**Mus musculus Gpc1 (Glypican-1)**

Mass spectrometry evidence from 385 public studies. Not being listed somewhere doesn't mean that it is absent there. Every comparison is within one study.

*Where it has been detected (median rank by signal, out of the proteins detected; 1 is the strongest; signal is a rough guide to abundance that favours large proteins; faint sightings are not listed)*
triceps brachii muscle | rank 89 of 2000 (1 study)
podocytes | rank 340 of 7400 (1 study)
primary neurons | rank 750 of 9200 (1 study)
cerebrospinal fluid | rank 280 of 1100 (7 studies, 210 to 360)
heart infarct border zone | rank 480 of 2900 (1 study)
right atrium | rank 670 of 5500 (2 studies, 530 to 810)
dentate gyrus | rank 570 of 3800 (2 studies, 390 to 750)
hepatoma cells | rank 930 of 8600 (1 study)
left atrium | rank 750 of 5300 (2 studies, 700 to 810)
amniotic fluid | rank 250 of 530 (1 study)
NCU10K cells | rank 720 of 3600 (1 study)
nucleus pulposus | rank 830 of 4300 (1 study)
heart left ventricle | rank 880 of 4200 (5 studies, 840 to 1000)
neocortex | rank 990 of 5100 (1 study)
cortical cultures | rank 460 of 1100 (1 study)
hippocampal neurons | rank 1200 of 7300 (2 studies, 860 to 1600)
bone marrow neutrophils | rank 910 of 4000 (3 studies, 820 to 1300)
anterior presomitic mesoderm | rank 1300 of 7500 (1 study)
left ventricle | rank 1000 of 4700 (6 studies, 650 to 1300)
3T3-L1 adipocytes | rank 840 of 3000 (1 study)
right ventricle | rank 1100 of 4800 (4 studies, 820 to 1100)
muscle stem cells | rank 1300 of 6900 (1 study)
ascites | rank 640 of 1500 (2 studies, 340 to 940)
urine | rank 630 of 1300 (2 studies, 430 to 830)
posterior presomitic mesoderm | rank 1500 of 7400 (1 study)
cortical neurons | rank 1300 of 5400 (6 studies, 890 to 1900)
extensor digitorum longus muscle | rank 1100 of 3400 (2 studies, 1000 to 1100)
hippocampus | rank 1200 of 4500 (37 studies, middle half 980 to 1500)
tenocytes | rank 1500 of 6200 (1 study)
NIH-3T3 cells | rank 1400 of 5300 (4 studies, 830 to 2300)
tibialis anterior muscle | rank 950 of 2500 (2 studies, 810 to 1100)
C2C12 myotubes | rank 1200 of 3700 (4 studies, 480 to 1700)
prefrontal cortex | rank 1500 of 5600 (4 studies, 1200 to 1800)
somites | rank 1700 of 7500 (1 study)
embryonic cerebral cortex | rank 1600 of 6200 (2 studies, 1100 to 2000)
LM3 cells | rank 1500 of 5800 (1 study)
neural stem cells | rank 1300 of 4000 (3 studies, 880 to 1900)
lung fibroblasts | rank 1700 of 7100 (1 study)
cardiac outflow tract | rank 1600 of 6200 (1 study)
brainstem | rank 1400 of 5000 (2 studies, 1100 to 1700)
quadriceps muscle | rank 1100 of 3100 (3 studies, 1000 to 1200)
gastrocnemius muscle | rank 1100 of 3100 (6 studies, 680 to 1700)
rectus femoris muscle | rank 1100 of 2700 (1 study)
femur | rank 1300 of 3700 (2 studies, 460 to 2100)
orthotopic ovarian tumor | rank 640 of 930 (1 study)
diaphragm | rank 1600 of 6100 (1 study)
embryo head | rank 1800 of 7400 (1 study)
heart | rank 1200 of 3400 (33 studies, middle half 840 to 1500)
head | rank 1600 of 5800 (1 study)
lung neutrophils | rank 1400 of 4200 (1 study)
cerebral cortex | rank 1500 of 5000 (13 studies, middle half 1400 to 1900)
sciatic nerve | rank 1600 of 5500 (6 studies, 630 to 2900)
cortico-hippocampal neurons | rank 1400 of 3800 (1 study)
blood myeloid cells | rank 1800 of 6000 (1 study)
lung tumor-derived cells | rank 1100 of 2000 (1 study)
hypothalamus | rank 1900 of 6300 (5 studies, 1300 to 3800)
embryonic fibroblasts | rank 1900 of 6500 (12 studies, middle half 1500 to 2900)
skeletal muscle | rank 1400 of 3500 (14 studies, middle half 1300 to 1600)
frontal cortex | rank 1800 of 5400 (2 studies, 1600 to 2000)
striatum | rank 1800 of 5400 (8 studies, middle half 1400 to 2300)
muscle | rank 1400 of 3500 (1 study)
nucleus accumbens | rank 1500 of 3600 (2 studies, 1000 to 1900)
soleus muscle | rank 1600 of 4500 (6 studies, 1200 to 2400)
thalamus | rank 2300 of 8800 (1 study)
calvaria | rank 1700 of 4600 (1 study)
hippocampal CA pyramidal cell layer | rank 1600 of 3800 (1 study)
forearm bone | rank 2000 of 6400 (1 study)
mixed forebrain culture | rank 1500 of 3300 (1 study)
Hoxb8-derived neutrophils | rank 1600 of 3900 (1 study)
tail tendon | rank 1300 of 2300 (1 study)
subcutaneous adipose tissue | rank 2100 of 6200 (2 studies, 2000 to 2100)
olfactory bulb | rank 1900 of 5200 (2 studies, 1700 to 2100)
peripheral nerve | rank 1400 of 2900 (1 study)
pelvis | rank 2100 of 6100 (1 study)
blood plasma | rank 1300 of 2400 (1 study)
brain | rank 2000 of 5600 (37 studies, middle half 1700 to 2300)
aortic root | rank 1300 of 2400 (1 study)
AML cells | rank 2000 of 5600 (1 study)
TtT/GF cells | rank 1200 of 2000 (1 study)
C2C12 myoblasts | rank 1100 of 1700 (1 study)
visceral adipose tissue | rank 2600 of 8700 (1 study)
synovial fluid cells | rank 1600 of 3100 (1 study)
cardiomyocytes | rank 2200 of 5800 (2 studies, 1500 to 2800)
hippocampal slice culture | rank 1200 of 1800 (1 study)
cultured hippocampal neurons | rank 1900 of 4400 (1 study)
Pfa1 embryonic fibroblasts | rank 1300 of 1900 (1 study)
medial prefrontal cortex | rank 1400 of 2400 (1 study)
iKras PDAC cells | rank 2100 of 5100 (1 study)
cortex | rank 2000 of 4200 (3 studies, 1500 to 3900)
thoracic aorta | rank 2700 of 7900 (1 study)
lung tumor | rank 2200 of 5000 (2 studies, 1500 to 2800)
spinal cord | rank 2200 of 5300 (2 studies, 1800 to 2700)
tendon | rank 1700 of 3000 (2 studies, 1600 to 1800)
GT1-7 cells | rank 2100 of 4200 (1 study)
spinal cord neural stem cells | rank 2400 of 5400 (1 study)
muscle-tendon junction | rank 2000 of 3400 (1 study)
dentate gyrus granule cell layer | rank 2100 of 3700 (1 study)
C2C12 cells | rank 2700 of 6100 (2 studies, 2600 to 2800)
cerebellum | rank 2800 of 6300 (6 studies, 1200 to 3700)
kidney | rank 3100 of 7900 (5 studies, 1600 to 4600)
primary myoblasts | rank 2500 of 5000 (2 studies, 970 to 4100)
brown adipose tissue | rank 3000 of 6600 (2 studies, 2200 to 3700)
embryo | rank 2800 of 5700 (1 study)
ML-1 cells | rank 3100 of 7000 (1 study)
LLC cells | rank 2700 of 5500 (1 study)
Pfa1 cells | rank 2400 of 4100 (1 study)
B16 cells | rank 2800 of 5600 (1 study)
neural progenitor cells | rank 3000 of 6300 (1 study)
paw skin | rank 3200 of 6900 (2 studies)
B16-F10 cells | rank 3400 of 7400 (1 study)
bone marrow | rank 3200 of 6200 (3 studies, 1200 to 4000)
CLU177 cells | rank 2600 of 4100 (1 study)
lineage-negative bone marrow cells | rank 2600 of 4000 (1 study)
epididymal white adipose tissue | rank 3500 of 6700 (2 studies, 2700 to 4200)
hippocampal graft (Homo sapiens with Mus musculus) | rank 3700 of 7600 (1 study)
liver | rank 3500 of 6800 (4 studies, 2600 to 5600)
ovary | rank 3600 of 6900 (2 studies, 3300 to 3900)
CD8+ T cells | rank 3800 of 7700 (1 study)
MEF cells | rank 3200 of 5100 (1 study)
dorsal root ganglion | rank 4000 of 7900 (3 studies, 3000 to 4600)
blood progenitor cells | rank 4100 of 8300 (1 study)
mIMCD-3 cells | rank 3200 of 5100 (2 studies, 3000 to 3300)
spinal cord stem cell cultures | rank 4000 of 7700 (1 study)
E0771 cells | rank 3500 of 6000 (1 study)
stomach | rank 4000 of 7700 (3 studies, 3300 to 4900)
glomerulus | rank 3800 of 6300 (3 studies, 1700 to 3900)
spleen | rank 4300 of 8100 (2 studies, 3800 to 4800)
large intestine | rank 4200 of 7300 (1 study)
MIN6 cells | rank 4600 of 8300 (1 study)
Neuro-2a cells | rank 4300 of 7200 (2 studies, 3700 to 4900)
small cell lung cancer cells | rank 3900 of 5700 (1 study)
fibroblasts | rank 4600 of 7900 (1 study)
colon | rank 4700 of 8200 (2 studies, 4400 to 5000)
gonadal adipose tissue | rank 4200 of 6400 (1 study)
subcutaneous white adipose tissue | rank 4500 of 7100 (2 studies, 4100 to 5000)
lung | rank 4400 of 6600 (4 studies, 3700 to 4900)
gonadal white adipocytes | rank 4700 of 7600 (1 study)
retina | rank 5000 of 7700 (1 study)
cultured microglia | rank 4700 of 7000 (1 study)
neuroblastoma tumor | rank 5100 of 8200 (2 studies, 4400 to 5900)
thymus | rank 5100 of 7900 (2 studies, 5000 to 5100)
embryonic stem cells | rank 5000 of 7500 (2 studies, 4400 to 5500)
Hepa 1-6 cells | rank 5200 of 7800 (1 study)
kidney glomerulus | rank 5800 of 8800 (1 study)
glomeruli | rank 6700 of 9700 (1 study)

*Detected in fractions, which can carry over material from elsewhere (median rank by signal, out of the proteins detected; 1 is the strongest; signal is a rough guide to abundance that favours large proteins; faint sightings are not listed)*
C2C12 myotubes, culture medium | rank 5 of 1200 (1 study)
Renca cells, extracellular vesicles | rank 44 of 840 (1 study)
MC3T3-E1 osteoblasts, extracellular vesicles | rank 41 of 650 (1 study)
4T1 cells, small extracellular vesicles | rank 130 of 3300 (2 studies, 88 to 160)
cancer-associated fibroblasts, culture medium | rank 140 of 3400 (1 study)
Melan-a cells, culture medium | rank 80 of 850 (1 study)
pancreatic cancer cells, cell surface | rank 72 of 590 (1 study)
9091 pancreatic cancer cells, culture medium | rank 160 of 2700 (1 study)
C2C12 cells, extracellular vesicles | rank 73 of 540 (1 study)
MC38 cells, culture medium | rank 130 of 1800 (1 study)
HCA1 hepatocellular carcinoma cells, extracellular vesicles | rank 77 of 560 (1 study)
embryonic fibroblasts, culture medium | rank 160 of 2200 (2 studies, 130 to 180)
8661 pancreatic cancer cells, culture medium | rank 180 of 2600 (1 study)
SCLC cells, extracellular vesicles | rank 170 of 2300 (1 study)
frontal cortex, synaptosomes | rank 200 of 3000 (1 study)
Tm1 cells, culture medium | rank 120 of 940 (1 study)
neocortex, polysomes | rank 180 of 2000 (1 study)
4T1 cells, microvesicles | rank 100 of 460 (1 study)
iKras PDAC cells, RNA-bound proteins (OOPS interface) | rank 220 of 2200 (1 study)
pancreatic cancer cells, culture medium | rank 290 of 2800 (1 study)
67NR cells, extracellular vesicles | rank 140 of 510 (1 study)
MIN6 cells, extracellular vesicles | rank 220 of 1100 (1 study)
hippocampus, FACS-sorted mossy fiber synaptosomes | rank 350 of 2400 (1 study)
cerebellar neurons, axons | rank 240 of 1100 (1 study)
heart, integral membranes | rank 260 of 1100 (1 study)
cortical neurons, axons | rank 270 of 1100 (1 study)
neocortex, 80S ribosomes | rank 380 of 2200 (1 study)
heart, membranes | rank 620 of 3800 (2 studies, 520 to 710)
hippocampus, synaptosomes | rank 670 of 3900 (4 studies, 350 to 1100)
brain, membranes | rank 790 of 3900 (3 studies, 560 to 1000)
E0771 LM2 cells, plasma membrane | rank 730 of 3300 (1 study)
pancreas, soluble fraction | rank 870 of 4000 (1 study)
hippocampus, cytosol | rank 1300 of 7800 (1 study)
gonadal white adipocytes, culture medium | rank 1200 of 6900 (1 study)
heart left ventricle, soluble fraction | rank 900 of 3800 (1 study)
cerebral cortex, synaptosomes | rank 1200 of 6400 (2 studies, 1100 to 1300)
primary myoblasts, cytoplasm | rank 950 of 3800 (1 study)
cerebral cortex, cytosol | rank 1400 of 8200 (1 study)
gastrocnemius muscle, soluble fraction | rank 1100 of 4300 (1 study)
astrocytes, culture medium | rank 950 of 3400 (1 study)
cortical neuron neurites, neurites | rank 1100 of 4500 (1 study)
cerebral cortex, synaptoneurosomes | rank 1500 of 8600 (1 study)
bone marrow neutrophils, neutrophil extracellular traps (Mus musculus with SFTS virus) | rank 1300 of 4200 (1 study)
striatum, synaptosomes | rank 2300 of 7800 (1 study)

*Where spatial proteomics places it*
plasma membrane | E14TG2a cells

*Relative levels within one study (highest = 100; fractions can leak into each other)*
brain 100, kidney 28, liver 24
hippocampus 100, cerebral cortex 56, cerebellum 27
brain 100, kidney 30, liver 18
heart 100, skeletal muscle 72, brain 67, bone marrow 46, down to kidney 21
sciatic nerve 100, dorsal spinal cord 42, paw skin 26, dorsal root ganglion 20
fractions of neural stem cells: nucleus 100, cytosol 31, whole 28
hippocampus 100, septum 83, olfactory bulb 66, frontal cortex 65, down to cerebellum 37
fractions of 4T1 cells: small extracellular vesicles 100, 2800 g pellet 20, motile vesicles 13, large extracellular vesicles 12, down to blebbisomes 7

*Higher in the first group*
conditioned medium of lethally irradiated mouse 3T3-J2 fibroblast feeder cells; low-quality vs standard-quality feeder layer, medium at 6 h: 8.9x (n=3)
conditioned medium of lethally irradiated mouse 3T3-J2 fibroblast feeder cells; low-quality vs standard-quality feeder layer, medium at 16 h: 11x (n=3)
3T3-L1 adipocytes differentiated in culture; Lactobacillus reuteri lysate vs untreated, day 8 of differentiation: 1.6x (n=4)
blood plasma of ApoE knockout mice; Stab1 knockout vs Stab1 wild type, both on ApoE knockout background: quantified only in ApoE-Stab1-KO (n=5)
laser-microdissected brain tissue regions of mice; amyloid plaques of APPPS1-21 mice vs regions of non-transgenic littermates: 8.4x (n=6)
brown adipose tissue of adult mice; germline Ucp1 knockout vs wild type: 1.8x (n=8)
C2C12 mouse myotubes; sorafenib vs DMSO: 1.7x (n=3)
mouse C3H10T1/2 cells; Acly shRNA knockdown vs control: 1.7x (n=3)
mouse CD8 T cells activated and expanded in culture for 8 days; Dot1l knockout vs wild type: quantified only in Dot1l KO (n=4)
mouse CD8 T cells activated and expanded in culture for 8 days; SGC-0946 vs DMSO: 2.4x (n=4)
cerebrospinal fluid of 3-month-old C57BL/6J mice; pexidartinib (PLX3397) microglia depletion vs untreated control: 2.9x (n=9)
corpus callosum of mice; lysolecithin lesion at 7 dpi vs no injection: 2.2x (n=4)
corpus callosum of mice; lysolecithin lesion at 14 dpi vs no injection: 2x (n=5)
distal colon of mice; treated vs untreated: 2.4x (n=8)
L3-5 dorsal root ganglia of 4-week-old female mice; spared nerve injury vs sham, 14 days after surgery: 1.5x (n=5)
mouse embryonic fibroblasts and early iPSC colonies during reprogramming with Yamanaka factors; CYLD-deficient vs wild-type, day 3 of reprogramming: 1.8x (n=3)
mouse embryonic fibroblasts and early iPSC colonies during reprogramming with Yamanaka factors; CYLD-deficient vs wild-type, day 4 of reprogramming: quantified only in KO day 4 (n=3)
TRF2ts Trf2-/-;p53-/- mouse embryonic fibroblasts; LB100 vs control shRNA without drug, both after 3 h telomere uncapping at 37 °C: 4x (n=3)
conditioned Opti-MEM medium (secretome) of doxycycline-induced Cas9 mouse embryonic fibroblasts; Dmxl1 and Dmxl2 double knockout vs control sgRNA: 3.2x (n=5)
femoral diaphysis of C57BL/6J mice flown on the International Space Station; microgravity vs artificial 1 g, both during spaceflight: 6.4x (n=5)
forepaws of mice; RDEB vs wild type, 3-4 weeks old: 2.4x (n=3)
mouse embryonic stem cell-derived gastruloids; 72 h vs 0 h: quantified only in 72 h (n=3)
mouse embryonic stem cell-derived gastruloids; 96 h vs 0 h: quantified only in 96 h (n=3)
mouse embryonic stem cell-derived gastruloids; 120 h vs 0 h: quantified only in 120 h (n=3)
hearts of mice; Rbm20-R636Q homozygous (DCM) vs wild type, both given PBS: 1.4x (n=4)
neutrophils differentiated from mouse Hoxb8 cells for 4 days vs mouse Hoxb8 cell-derived progenitors, before differentiation; day 4 neutrophils vs day 0 progenitors, control cells: 3.8x (n=3)
inguinal white adipose tissue of adult male C57BL/6J mice; high-fat diet-induced obesity vs chow-fed control: 3.9x (n=5)
Lin-negative leukemia stem cells sorted from spleens of leukemic mice; Slc6a6 (TauT) knockout vs wild type: 4.6x (n=5)
liver of mice; CDAHFD vs regular chow: quantified only in CDAHFD (n=6)
liver of mice; high-fat diet vs normal chow diet: 2.8x (n=8)
mouse lung tumor-derived cells expressing Eml4-Alk variant 1; brigatinib vs DMSO: 3.8x (n=4)
preosteoclasts derived from mouse bone marrow cells cultured with M-CSF; RANKL vs no RANKL, both with M-CSF and arginine: quantified only in RANKL + Arg (n=4)
primary myoblasts isolated from mouse gastrocnemius muscle and expanded in culture; ERK inhibitor (24 h) vs DMSO: 2.5x (n=3)
proximal colon of mice; treated vs untreated: 2.4x (n=8)
sciatic nerve of 12-week-old male mice; spared nerve injury vs sham surgery, 7 days after: 1.5x (n=6)
sciatic nerve of 4-week-old male mice; spared nerve injury vs sham surgery, 14 days after: 1.5x (n=6)
subcutaneous white adipose tissue of adult male C57BL/6 mice; high-fat diet vs control diet: 2.7x (n=6)
murine T cells; hypoxia vs normoxia, wild type: quantified only in WT hypoxia (n=4)

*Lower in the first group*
3T3-L1 adipocytes differentiated in culture; Lactobacillus reuteri lysate vs untreated, day 2 of differentiation: 2.1x (n=4)
amniotic fluid of mouse fetuses; day 17 vs day 15: 3.5x (n=3)
amniotic fluid of mouse fetuses; day 17 vs day 11: 6.1x (n=3)
FACS-sorted blood progenitor cells from mice; GATA-2 -77 enhancer mutant vs wild type: 3.7x (n=3)
membrane fraction of bone marrow cells from INR leukemic mice cultured ex vivo; methyl beta-cyclodextrin (24 h) vs vehicle: 1.9x (n=3)
cytoplasmic fraction of bone marrow cells from INR leukemic mice co-cultured with bone marrow endothelial cells; Compound 27 Elovl1 inhibitor (5 days) vs vehicle: 3.5x (n=3)
membrane fraction of bone marrow cells from INR leukemic mice co-cultured with bone marrow endothelial cells; Compound 27 Elovl1 inhibitor (7 days) vs vehicle: 6x (n=3)
cultured dorsal root ganglion explants of adult wild-type mice; oxaliplatin (50 uM, 48 h) vs vehicle: 2.8x (n=4)
cultured dorsal root ganglion explants of adult wild-type mice; oxaliplatin (25 uM, 48 h) vs vehicle: 2x (n=4)
mouse embryonic fibroblasts with non-phosphorylatable eIF2α (S51A, A/A); 200 nM halofuginone (5 h) vs untreated, in eIF2α A/A cells: 1.3x (n=2)
mouse EPP2 pancreatic cancer cells with doxycycline-induced Cas9; 50 nM rapamycin (40 h) vs DMSO in Ctu1 knockout cells: 1.6x (n=5)
mouse EPP2 pancreatic cancer cells with doxycycline-induced Cas9; 50 nM rapamycin (40 h) vs DMSO in Elp3 knockout cells: 1.6x (n=5)
gastrocnemius muscle of adult male mice; COX10 knockout vs wild type: 2.4x (n=3)
isolated glomeruli from kidneys of mice; nephrin immunization vs PBS control: 2.3x (n=6)
medium conditioned for 24 h by gonadal white adipose tissue adipocytes from high-fat-diet-fed mice; medium from Atg7 knockout adipocytes vs medium from wild type adipocytes, both on high-fat diet: 3.6x (n=4)
hearts of 26-day-old Bud23 fl/fl mice; Bud23 knockout (Mck-Cre) vs Cre-negative littermate control: 1.9x (n=3)
heart of young mice; cardiac-specific Cox10 knockout vs wild type: 1.4x (n=5)
kidney of C57BL/6J mice; 4 weeks vs 1 week of age: 2.1x (n=10)
microdissected small cell lung cancer tumor areas from formalin-fixed lungs of RPF genetically engineered mice; cisplatin-treated repopulating lesions vs vehicle-treated central lesions: 11x (n=4)
matrix vesicles isolated from extracellular matrix of MC3T3-E1 mouse osteoblast cultures; day 21 vs day 7 of osteogenic differentiation: 3.5x (n=3)
allograft tumors of mouse melanoma cells grown in C57BL/6 mice; Ndufs4 knockout vs non-targeting control: 1.8x (n=4)
neocortex lysate of CD-1 mice; E15.5 vs E14: 1.5x (n=3)
mouse NIH/3T3 fibroblasts; cycloheximide vs control: 2x (n=4)
conditioned medium of cultured pancreatic cancer cells derived from KPCP mouse tumors; BB94 vs DMSO: 5.9x (n=3)
mouse Pfa1 cells; BSO vs untreated, in Txnrd1 knockout cells: 2.7x (n=5)
quadriceps muscle of young mice; voluntary wheel running vs sedentary, female mice at ZT16: 1.6x (n=3)
tibialis anterior skeletal muscle of adult mice; p300/CBP double knockout (day 5) vs wild type: 1.3x (n=3)

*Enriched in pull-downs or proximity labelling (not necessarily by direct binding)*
RNA-bound peptides from brain cells of 12-week-old wild-type and R6/2 Huntington's disease model mice; UV cross-linked vs non-cross-linked, R6/2 model: 9.1x (n=5)
biotin-labeled proteins enriched from mouse cerebellum after in vivo photo-proximity labeling with GRID2 nanobody Nb381-DBF and labeling reagent 2; light irradiation (100 mA) vs no light: quantified only in light 100 mA (n=2)
biotin-labeled proteins enriched from mouse cerebellum after in vivo photo-proximity labeling with GRID2 nanobody Nb381-DBF and labeling reagent 2; light irradiation (50 mA) vs 0 mA: quantified only in light 50 mA (n=2)
biotin-labeled proteins enriched from mouse cerebellum after in vivo photo-proximity labeling with GRID2 nanobody Nb381-DBF and labeling reagent 3 (Hyd-PEG4-dBt); light irradiation (100 mA) vs no light: 6.4x (n=2)
biotin-labeled proteins enriched from mouse cerebellum after in vivo photo-proximity labeling with GRID2 nanobody Nb381-DBF and labeling reagent 3 (Hyd-PEG4-dBt); light irradiation (50 mA) vs no light: 5.1x (n=2)
biotin-labeled proteins enriched from mouse cerebellum after in vivo photo-proximity labeling with labeling reagent 2; Nb381-DBF (GRID2-targeted) vs MBF-COOH photosensitizer: quantified only in Nb381-DBF (n=2)
primary hippocampal neurons from wild-type neonatal mice cultured to DIV12, biotinylated by antibody-guided proximity labeling; anti-IgLON5 antibody-induced IgLON5 cluster proximity labeling vs control IgG labeling: 7.3x (n=4)
immunoprecipitates from mouse hippocampus; anti-CAMKV IP vs no-antibody control: 10x (n=2)
immunoprecipitates from mouse hippocampus extract; anti-α1 IP vs anti-Gria2/3 control IP: 26x (n=4)
immunoprecipitates from mouse hippocampus extract; anti-α5 IP vs anti-Gria2/3 control IP: 4.5x (n=4)
immunoprecipitates from mouse hippocampus extract; anti-Neuroligin 2 IP vs anti-Gria2/3 control IP: 2.7x (n=4)
streptavidin pull-downs from mouse N2a cells stably expressing myc-APEX2-CCNF; APEX2-CCNF biotinylation with biotin-phenol vs without biotin-phenol: quantified only in with biotin-phenol (n=3)
immunoprecipitates from mouse olfactory bulb extract; anti-α1 IP vs anti-Gria2/3 control IP: 11x (n=4)
immunoprecipitates from mouse olfactory bulb extract; anti-Neuroligin 2 IP vs anti-Gria2/3 control IP: 3.5x (n=4)

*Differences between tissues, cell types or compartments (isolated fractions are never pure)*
Mus musculus 4T1 cells; big EVs vs small EVs: 28x lower (n=3)
extracellular vesicles from mouse 4T1 breast cancer cells; MoVes vs small EVs: 6.8x lower (n=3)
laser-microdissected brain tissue regions of mice; amyloid plaques vs adjacent tissue, in APPPS1-21 mice: 7.1x higher (n=6)
Mus musculus; brain capillary fraction vs whole brain lysate: 2x lower (n=4)
Mus musculus synaptic membranes; cerebellum vs hippocampus, males: 5.1x lower (n=4)
Mus musculus; cerebellum vs frontal cortex: 1.8x lower (n=8)
Mus musculus; dentate gyrus granule cells vs CA pyramidal cells: 1.6x lower (n=2)
Mus musculus; dorsal spinal cord vs dorsal root ganglia: 2.2x higher (n=6)
Mus musculus; hippocampus vs cerebral cortex: 1.9x higher (n=16)
Mus musculus; kidney vs brain: 3.7x lower (n=2)
Mus musculus; kidney vs brain: 3.4x lower (n=2)
Mus musculus nuclear extract; kidney vs liver, ZT4: quantified only in Kidney ZT4 (n=3)
Mus musculus; liver vs brain: 4.2x lower (n=2)
Mus musculus; liver vs brain: 5.5x lower (n=2)
mouse neural stem cells; nucleus vs whole cell input: 3.3x higher (n=4)
mouse neural stem cells; nucleus vs cytosol: 2.8x higher (n=4)
heart tissue of mice; right atrium vs right ventricle: 1.5x higher (n=3)
Mus musculus T-cell blasts; TIS vs parental cell lysate: 28x higher (n=3)
Mus musculus T-cell blasts; exosomes vs parental cell lysate: 37x higher (n=3)
Mus musculus T-cell blasts; TIS vs parental cell lysate: 24x higher (n=3)
Mus musculus T-cell blasts; exosomes vs parental cell lysate: 3.5x higher (n=3)